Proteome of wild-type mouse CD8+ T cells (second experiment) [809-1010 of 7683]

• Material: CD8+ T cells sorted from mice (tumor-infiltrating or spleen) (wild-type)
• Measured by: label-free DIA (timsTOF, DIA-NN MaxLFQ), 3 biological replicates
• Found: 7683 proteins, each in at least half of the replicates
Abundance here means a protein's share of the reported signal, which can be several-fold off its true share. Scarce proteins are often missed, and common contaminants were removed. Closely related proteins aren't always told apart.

rank,gene,protein_id,protein_name,amount (%)
809,Oat,P29758,"Ornithine aminotransferase, mitochondrial",0.027
810,Abcf1,Q6P542,ATP-binding cassette sub-family F member 1,0.027
811,Nsfl1c,Q9CZ44,NSFL1 cofactor p47,0.027
812,Psma2,P49722,Proteasome subunit alpha type-2,0.027
813,Eps15l1,Q60902,Epidermal growth factor receptor substrate 15-like 1,0.027
814,Calm1/Calm2/Calm3,P0DP26,Calmodulin-1,0.027
815,Ubxn1,Q922Y1,UBX domain-containing protein 1,0.027
816,Erlin2,Q8BFZ9,Erlin-2,0.027
817,Psmd11,Q8BG32,26S proteasome non-ATPase regulatory subunit 11,0.027
818,Eif3h,Q91WK2,Eukaryotic translation initiation factor 3 subunit H,0.027
819,Surf4,Q64310,Surfeit locus protein 4,0.026
820,Prkar1a,Q9DBC7,cAMP-dependent protein kinase type I-alpha regulatory subunit,0.026
821,Slc3a2,P10852,Amino acid transporter heavy chain SLC3A2,0.026
822,Acadm,P45952,"Medium-chain specific acyl-CoA dehydrogenase, mitochondrial",0.026
823,Arf3/Arf1,P61205,ADP-ribosylation factor 3,0.026
824,Rab18,P35293,Ras-related protein Rab-18,0.026
825,Cdk9,Q99J95,Cyclin-dependent kinase 9,0.026
826,Eif3d,O70194,Eukaryotic translation initiation factor 3 subunit D,0.026
827,Sf3b3,Q921M3,Splicing factor 3B subunit 3,0.026
828,Ehd1,Q9WVK4,EH domain-containing protein 1,0.026
829,Cbx5,Q61686,Chromobox protein homolog 5,0.026
830,Eif4h,Q9WUK2,Eukaryotic translation initiation factor 4H,0.026
831,Kars1,Q99MN1,Lysine--tRNA ligase,0.026
832,Akt1,P31750,RAC-alpha serine/threonine-protein kinase,0.026
833,Tars1,Q9D0R2,"Threonine--tRNA ligase 1, cytoplasmic",0.026
834,Pls3,Q99K51,Plastin-3,0.026
835,Psmc6,P62334,26S proteasome regulatory subunit 10B,0.026
836,Hdlbp,Q8VDJ3,Vigilin,0.026
837,Pitpnm1,O35954,Membrane-associated phosphatidylinositol transfer protein 1,0.026
838,Hsd17b4,P51660,Peroxisomal multifunctional enzyme type 2,0.026
839,Ctsa,P16675,Lysosomal protective protein,0.026
840,Parp1,P11103,Poly [ADP-ribose] polymerase 1,0.026
841,Fkbp3,Q62446,Peptidyl-prolyl cis-trans isomerase FKBP3,0.026
842,Slc2a1,P17809,"Solute carrier family 2, facilitated glucose transporter member 1",0.026
843,Spats2,Q8K1N4,Spermatogenesis-associated serine-rich protein 2,0.026
844,Rbbp4,Q60972,Histone-binding protein RBBP4,0.026
845,Snx6,Q6P8X1,Sorting nexin-6,0.026
846,Psmd6,Q99JI4,26S proteasome non-ATPase regulatory subunit 6,0.026
847,Ckb,Q04447,Creatine kinase B-type,0.026
848,Foxred1,Q3TQB2,FAD-dependent oxidoreductase domain-containing protein 1,0.026
849,Cpne1,Q8C166,Copine-1,0.026
850,Ndufa13,Q9ERS2,NADH dehydrogenase [ubiquinone] 1 alpha subcomplex subunit 13,0.026
851,Cdc37,Q61081,Hsp90 co-chaperone Cdc37,0.026
852,Rab27a,Q9ERI2,Ras-related protein Rab-27A,0.025
853,Lars1,Q8BMJ2,"Leucine--tRNA ligase, cytoplasmic",0.025
854,Cnpy3,Q9DAU1,Protein canopy homolog 3,0.025
855,Sae1,Q9R1T2,SUMO-activating enzyme subunit 1,0.025
856,Sec31a,Q3UPL0,Protein transport protein Sec31A,0.025
857,Slmap,Q3URD3,Sarcolemmal membrane-associated protein,0.025
858,Atxn10,P28658,Ataxin-10,0.025
859,Cox6c,Q9CPQ1,Cytochrome c oxidase subunit 6C,0.025
860,Ndufs3,Q9DCT2,"NADH dehydrogenase [ubiquinone] iron-sulfur protein 3, mitochondrial",0.025
861,Actl6a,Q9Z2N8,Actin-like protein 6A,0.025
862,Dpp3,Q99KK7,Dipeptidyl peptidase 3,0.025
863,Eif3b,Q8JZQ9,Eukaryotic translation initiation factor 3 subunit B,0.025
864,Pak2,Q8CIN4,Serine/threonine-protein kinase PAK 2,0.025
865,Psmd7,P26516,26S proteasome non-ATPase regulatory subunit 7,0.025
866,Hnrnpr,Q8VHM5,Heterogeneous nuclear ribonucleoprotein Q,0.025
867,Slc25a24,Q8BMD8,Mitochondrial adenyl nucleotide antiporter SLC25A24,0.025
868,Rplp2,P99027,Large ribosomal subunit protein P2,0.025
869,Tomm40,Q9QYA2,Mitochondrial import receptor subunit TOM40 homolog,0.025
870,Polr1g,Q76KJ5,DNA-directed RNA polymerase I subunit RPA34,0.025
871,Kdelr1,Q99JH8,ER lumen protein-retaining receptor 1,0.025
872,Galnt7,Q80VA0,N-acetylgalactosaminyltransferase 7,0.025
873,Ddx39a,Q8VDW0,ATP-dependent RNA helicase DDX39A,0.025
874,Ckap4,Q8BMK4,Cytoskeleton-associated protein 4,0.025
875,Eci1,P42125,"Enoyl-CoA delta isomerase 1, mitochondrial",0.025
876,Btf3,Q64152,Transcription factor BTF3,0.025
877,Ncf2,O70145,Neutrophil cytosol factor 2,0.025
878,Snx9,Q91VH2,Sorting nexin-9,0.025
879,Atp5pd,Q9DCX2,"ATP synthase peripheral stalk subunit d, mitochondrial",0.025
880,Pdlim5,Q8CI51,PDZ and LIM domain protein 5,0.025
881,Brix1,Q9DCA5,Ribosome biogenesis protein BRX1 homolog,0.025
882,Lmnb2,P21619,Lamin-B2,0.025
883,Phf3,B2RQG2,PHD finger protein 3,0.025
884,Prune1,Q8BIW1,Exopolyphosphatase PRUNE1,0.025
885,Rab5b,P61021,Ras-related protein Rab-5B,0.025
886,Hnrnpul1,Q8VDM6,Heterogeneous nuclear ribonucleoprotein U-like protein 1,0.025
887,Dnajc13,D4AFX7,DnaJ heat shock protein family (Hsp40) member C13,0.025
888,Trip13,Q3UA06,Pachytene checkpoint protein 2 homolog,0.025
889,Anapc1,P53995,Anaphase-promoting complex subunit 1,0.025
890,Rab21,P35282,Ras-related protein Rab-21,0.024
891,Nceh1,Q8BLF1,Neutral cholesterol ester hydrolase 1,0.024
892,Ppp2cb,P62715,Serine/threonine-protein phosphatase 2A catalytic subunit beta isoform,0.024
893,Copb2,O55029,Coatomer subunit beta',0.024
894,Gart,Q64737,Trifunctional purine biosynthetic protein adenosine-3,0.024
895,Ruvbl2,Q9WTM5,RuvB-like 2,0.024
896,Naa15,Q80UM3,"N-alpha-acetyltransferase 15, NatA auxiliary subunit",0.024
897,Rsu1,Q01730,Ras suppressor protein 1,0.024
898,Sf1,Q64213,Splicing factor 1,0.024
899,Eif3f,Q9DCH4,Eukaryotic translation initiation factor 3 subunit F,0.024
900,Ppan,Q91YU8,Suppressor of SWI4 1 homolog,0.024
901,Stx12,Q9ER00,Syntaxin-12,0.024
902,Tapbp,Q9R233,Tapasin,0.024
903,Dnpep,Q9Z2W0,Aspartyl aminopeptidase,0.024
904,Psmc5,P62196,26S proteasome regulatory subunit 8,0.024
905,Rab10,P61027,Ras-related protein Rab-10,0.024
906,Gatm,Q9D964,"Glycine amidinotransferase, mitochondrial",0.024
907,Ehbp1l1,Q99MS7,EH domain-binding protein 1-like protein 1,0.024
908,Sf3b2,Q3UJB0,Splicing factor 3B subunit 2,0.024
909,Adh5,P28474,Alcohol dehydrogenase class-3,0.024
910,Rhoc,Q62159,Rho-related GTP-binding protein RhoC,0.024
911,Cc2d1a,Q8K1A6,Coiled-coil and C2 domain-containing protein 1A,0.024
912,Apoo,Q9DCZ4,MICOS complex subunit Mic26,0.024
913,Myo1c,Q9WTI7,Unconventional myosin-Ic,0.024
914,Hars1,Q61035,"Histidine--tRNA ligase, cytoplasmic",0.024
915,Luc7l2,Q7TNC4,Putative RNA-binding protein Luc7-like 2,0.024
916,Gnas,Q6R0H7,Guanine nucleotide-binding protein G(s) subunit alpha isoforms XLas,0.024
917,Gbp3,Q61107,Guanylate-binding protein 3,0.024
918,Wasf2,Q8BH43,Actin-binding protein WASF2,0.024
919,Esyt1,Q3U7R1,Extended synaptotagmin-1,0.024
920,Acot9,Q9R0X4,"Acyl-coenzyme A thioesterase 9, mitochondrial",0.024
921,Abce1,P61222,ATP-binding cassette sub-family E member 1,0.024
922,Copb1,Q9JIF7,Coatomer subunit beta,0.024
923,Lrp1,Q91ZX7,Prolow-density lipoprotein receptor-related protein 1,0.024
924,Gltp,Q9JL62,Glycolipid transfer protein,0.024
925,Selenow,P63300,Selenoprotein W,0.024
926,Setd3,Q91WC0,Actin-histidine N-methyltransferase,0.023
927,Sec13,Q9D1M0,Protein SEC13 homolog,0.023
928,Skic3,F8VPK0,Superkiller complex protein 3,0.023
929,Pdcd6,P12815,Programmed cell death protein 6,0.023
930,Kdsr,Q6GV12,3-ketodihydrosphingosine reductase,0.023
931,Erp44,Q9D1Q6,Endoplasmic reticulum resident protein 44,0.023
932,Col4a1,P02463,Collagen alpha-1(IV) chain,0.023
933,Tor1aip1,Q921T2,Torsin-1A-interacting protein 1,0.023
934,Atp6v0d1,P51863,V-type proton ATPase subunit d 1,0.023
935,Colgalt1,Q8K297,Procollagen galactosyltransferase 1,0.023
936,Galk1,Q9R0N0,Galactokinase,0.023
937,Arf4,P61750,ADP-ribosylation factor 4,0.023
938,Tor1a,Q9ER39,Torsin-1A,0.023
939,Cd14,P10810,Monocyte differentiation antigen CD14,0.023
940,Eps8,Q08509,Epidermal growth factor receptor kinase substrate 8,0.023
941,Ddb1,Q3U1J4,DNA damage-binding protein 1,0.023
942,Cd38,P56528,ADP-ribosyl cyclase/cyclic ADP-ribose hydrolase 1,0.023
943,Puf60,Q3UEB3,Poly(U)-binding-splicing factor PUF60,0.023
944,Ndufs7,Q9DC70,"NADH dehydrogenase [ubiquinone] iron-sulfur protein 7, mitochondrial",0.023
945,Abhd12,Q99LR1,Lysophosphatidylserine lipase ABHD12,0.023
946,Adk,P55264,Adenosine kinase,0.023
947,Rab8a,P55258,Ras-related protein Rab-8A,0.023
948,Nop2,Q922K7,28S rRNA (cytosine-C(5))-methyltransferase,0.023
949,Top2b,Q64511,DNA topoisomerase 2-beta,0.023
950,Eps15,P42567,Epidermal growth factor receptor substrate 15,0.023
951,Rtcb,Q99LF4,RNA-splicing ligase RtcB homolog,0.023
952,Qdpr,Q8BVI4,Dihydropteridine reductase,0.023
953,Vcam1,P29533,Vascular cell adhesion protein 1,0.023
954,Rpl35a,O55142,Large ribosomal subunit protein eL33,0.023
955,C5ar1,P30993,C5a anaphylatoxin chemotactic receptor 1,0.023
956,Mthfd1,Q922D8,"C-1-tetrahydrofolate synthase, cytoplasmic",0.023
957,Eftud2,O08810,116 kDa U5 small nuclear ribonucleoprotein component,0.023
958,Ctsh,P49935,Pro-cathepsin H,0.023
959,Gls,D3Z7P3,"Glutaminase kidney isoform, mitochondrial",0.023
960,Lap3,Q9CPY7,Cytosol aminopeptidase,0.023
961,Mvp,Q9EQK5,Major vault protein,0.023
962,Eif5,P59325,Eukaryotic translation initiation factor 5,0.023
963,Srrm2,Q8BTI8,Serine/arginine repetitive matrix protein 2,0.022
964,Nans,Q99J77,N-acetylneuraminate-9-phosphate synthase,0.022
965,Snx1,Q9WV80,Sorting nexin-1,0.022
966,Fam118b,Q8C569,Protein FAM118B,0.022
967,Impdh2,P24547,Inosine-5'-monophosphate dehydrogenase 2,0.022
968,Kpna3,O35344,Importin subunit alpha-4,0.022
969,Nsf,P46460,Vesicle-fusing ATPase,0.022
970,Sptan1,P16546,"Spectrin alpha chain, non-erythrocytic 1",0.022
971,Mgst3,Q9CPU4,"Glutathione S-transferase 3, mitochondrial",0.022
972,Rasa1,E9PYG6,Ras GTPase-activating protein 1,0.022
973,Purb,O35295,Transcriptional regulator protein Pur-beta,0.022
974,Sec23b,Q9D662,Protein transport protein Sec23B,0.022
975,Ndufs2,Q91WD5,"NADH dehydrogenase [ubiquinone] iron-sulfur protein 2, mitochondrial",0.022
976,Atp5f1e,P56382,"ATP synthase F(1) complex subunit epsilon, mitochondrial",0.022
977,Tecr,Q9CY27,Very-long-chain enoyl-CoA reductase,0.022
978,Zc3h14,Q8BJ05,Zinc finger CCCH domain-containing protein 14,0.022
979,Bzw1,Q9CQC6,eIF5-mimic protein 2,0.022
980,Tpp1,O89023,Tripeptidyl-peptidase 1,0.022
981,Eif2s3x,Q9Z0N1,"Eukaryotic translation initiation factor 2 subunit 3, X-linked",0.022
982,Lrrfip1,Q3UZ39,Leucine-rich repeat flightless-interacting protein 1,0.022
983,Pgrmc2,Q80UU9,Membrane-associated progesterone receptor component 2,0.022
984,Rfc2,Q9WUK4,Replication factor C subunit 2,0.022
985,Eml4,Q3UMY5,Echinoderm microtubule-associated protein-like 4,0.022
986,Nup54,Q8BTS4,Nuclear pore complex protein Nup54,0.022
987,Lman1,Q9D0F3,Protein ERGIC-53,0.022
988,Cpsf7,Q8BTV2,Cleavage and polyadenylation specificity factor subunit 7,0.022
989,Ppa1,Q9D819,Inorganic pyrophosphatase,0.022
990,Amdhd2,Q8JZV7,N-acetylglucosamine-6-phosphate deacetylase,0.022
991,Mbnl2,Q8C181,Muscleblind-like protein 2,0.022
992,Ighg2c,F6TQW2,Immunoglobulin heavy constant gamma 2C,0.022
993,Ctnnbl1,Q9CWL8,Beta-catenin-like protein 1,0.022
994,Niban2,Q8R1F1,Protein Niban 2,0.022
995,Cdipt,Q8VDP6,CDP-diacylglycerol--inositol 3-phosphatidyltransferase,0.022
996,Tomm34,Q9CYG7,Mitochondrial import receptor subunit TOM34,0.022
997,Gars1,Q9CZD3,Glycine--tRNA ligase,0.022
998,Aldh9a1,Q9JLJ2,4-trimethylaminobutyraldehyde dehydrogenase,0.022
999,Hnrnpdl,Q9Z130,Heterogeneous nuclear ribonucleoprotein D-like,0.022
1000,Cd68,P31996,Macrosialin,0.022
1001,Pon3,Q62087,Serum paraoxonase/lactonase 3,0.022
1002,Rbm8a,Q9CWZ3,RNA-binding protein 8A,0.022
1003,Cat,P24270,Catalase,0.022
1004,Tpd52l2,Q9CYZ2,Tumor protein D54,0.022
1005,Ipo5,Q8BKC5,Importin-5,0.022
1006,Lgals9,O08573,Galectin-9,0.022
1007,Rap1gds1,E9Q912,Rap1 GTPase-GDP dissociation stimulator 1,0.022
1008,Nmt1,O70310,Glycylpeptide N-tetradecanoyltransferase 1,0.022
1009,Plod1,Q9R0E2,"Procollagen-lysine,2-oxoglutarate 5-dioxygenase 1",0.022
1010,Nt5c,Q9JM14,"5'(3')-deoxyribonucleotidase, cytosolic type",0.022